## Zinc finger protein ZXDC (ZXDC), Homo sapiens [Q2QGD7]

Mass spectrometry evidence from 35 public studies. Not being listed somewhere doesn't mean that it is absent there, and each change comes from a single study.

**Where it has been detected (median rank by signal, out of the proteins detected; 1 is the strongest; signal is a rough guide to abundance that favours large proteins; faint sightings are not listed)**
  HEK293T cells [#4300 of 8000 (2 studies, 3800 to 4900)]
  Merkel cell carcinoma xenograft tumor (Homo sapiens with Mus musculus) [#5100 of 11000 (1 study)]
  D283 Med cells [#5400 of 9600 (1 study)]
  cancer cell lines [#5000 of 7300 (1 study)]
  KBM-7 cells [#5200 of 7500 (1 study)]
  Flp-In T-REx 293 cells [#5500 of 8300 (1 study)]
  Jurkat cells [#5400 of 7700 (1 study)]
  HEK293 cells [#6700 of 11000 (1 study)]

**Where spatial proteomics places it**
  high-density nucleosol, including ribosome [HCC827 cells, MCF7 cells, NCI-H322 cells, U251 cells]
  nucleus [NCI-H1568 cells, NCI-H1975 cells, NCI-H2009 cells, NCI-H727 cells]

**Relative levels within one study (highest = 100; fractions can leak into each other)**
  bone cancer cell lines 100, prostate cancer cell lines 84, haematopoietic and lymphoid cancer cell lines 77, endometrium cancer cell lines 71, down to thyroid cancer cells 22
  HCC1569 cells 100, LCC2 cells 89, HCC70 cells 73, MCF7 cells 72, down to SK-BR-3 cells 52
  BT-20 cells 100, CAL-51 cells 75, MCF7 cells 70, HCC1419 cells 63, down to MDA-MB-157 cells 40
  HCC1599 cells 100, HCC2157 cells 79, HCC1937 cells 72, SUM185PE cells 71, down to BT-549 cells 37

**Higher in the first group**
  covalent PIN1 inhibitor CL71 vs DMSO [cultured human cells]: 1.4-fold (n=2)
  Torin plus CK2 inhibitor vs Torin alone [cultured human cells (FamB set)]: 1.5-fold (n=4)
  invasive carcinoma vs FOXJ1-negative epithelium [laser-microdissected epithelial cells from human fallopian tube lesions and high-grade serous carcinoma]: 1.7-fold (n=6)
  MLN4924 (2 µM, 6 h) vs DMSO [human HEK293T cells]: 2-fold (n=3)
  MLN4924 (2 µM, 24 h) vs DMSO [human HEK293T cells]: 2.5-fold (n=3)
  MLN4924 vs DMSO in complete medium [human HEK293T cells]: 2-fold (n=4)
  8 uM Bortezomib (4 h) vs untreated, proliferative cells [human IMR90 lung fibroblasts]: 2.4-fold (n=4)
  8 uM Bortezomib (4 h) vs untreated, senescent cells [human IMR90 lung fibroblasts]: 2.1-fold (n=4)
  long-term estrogen-deprived (LTED) vs parental, both serum-starved and unstimulated [human MCF7 breast cancer cells]: 2.1-fold (n=3)
  5 uM brequinar (24 h) vs DMSO [human PaTu-8988T pancreatic cancer cells]: 1.4-fold (n=3)
  CTCF degradation by IAA (24 h) vs untreated [human SEM B-cell acute lymphoblastic leukemia cells carrying an auxin-inducible degron on CTCF]: 1.3-fold (n=3)
  CTCF degradation by IAA (48 h) vs untreated [human SEM B-cell acute lymphoblastic leukemia cells carrying an auxin-inducible degron on CTCF]: 1.4-fold (n=3)

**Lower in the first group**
  CB093 (24 h) vs DMSO [human HCT-116 colon cancer cells]: 2.3-fold (n=4)
  Ngn2-induced neurons (18 days) vs hiPSCs [human hiPSC-derived Ngn2-induced neurons vs human hiPSCs]: 2.7-fold (n=2)
  day 10 vs day 0 of neuronal differentiation [H9 human embryonic stem cells differentiating into induced neurons by NGN2 induction]: 1.4-fold (n=2)
  day 12 vs day 0 of neuronal differentiation [H9 human embryonic stem cells differentiating into induced neurons by NGN2 induction]: 1.4-fold (n=2)
  day 7 of neuronal differentiation vs undifferentiated iPSCs [human KOLF2.1J iPSCs differentiated into neurons in culture]: 93-fold (n=5)
  day 10 of neuronal differentiation vs undifferentiated iPSCs [human KOLF2.1J iPSCs differentiated into neurons in culture]: 1.8-fold (n=5)
  vvDD-IL2 vaccinia virus infection vs mock [human PANC-1 pancreatic carcinoma cells]: 1.3-fold (n=4)
  temozolomide for 10 days vs untreated [human U251 glioblastoma cells under continuous temozolomide treatment]: 2.2-fold (n=5)

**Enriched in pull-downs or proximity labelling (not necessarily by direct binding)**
  guanidine-extracted ECM-enriched fraction vs tissue lysis buffer soluble fraction [engineered vascular tissues (fibrin-based 3D hydrogels) from primary human aortic smooth muscle cells, deglycosylated]: quantified only in GuHCl ECM (n=7)
  FLAG-SCRIB pull-down vs control pull-down [anti-FLAG pull-downs from human HEK293T cells]: quantified only in SCRIB bait (n=9)
  His6-Max pull-down vs His6-GFP control pull-down [His6-tagged bait pull-downs on m-IMAC columns from human MCF-7 cell lysate]: 3.8-fold (n=3, technical repeats)
  TurboID-TRIM52 pull-down vs TurboID-EGFP pull-down, both with epoxomicin [streptavidin pull-downs of biotinylated proteins from human RKO cells expressing TurboID-TRIM52 vs streptavidin pull-downs of biotinylated proteins from human RKO cells expressing TurboID-EGFP]: quantified only in TRIM52 epoxomicin (n=3)

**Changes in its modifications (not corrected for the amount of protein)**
  S34 phosphorylation (Q2QGD7): 30 min anti-IgM stimulation vs unstimulated, both with DMSO solvent [human BL-2 Burkitt lymphoma cells]: 1.4-fold lower (n=2)
  S34 phosphorylation (Q2QGD7): Salmonella infection (30 min) vs uninfected [human HCT116 cells]: 2.7-fold lower (n=3)
  S34 phosphorylation (Q2QGD7): Salmonella infection (2 h) vs uninfected [human HCT116 cells]: 2.3-fold lower (n=3)
  T172 phosphorylation (Q2QGD7): vvDD-IL2 vaccinia virus infection vs mock [human PANC-1 pancreatic carcinoma cells]: 2.6-fold lower (n=4)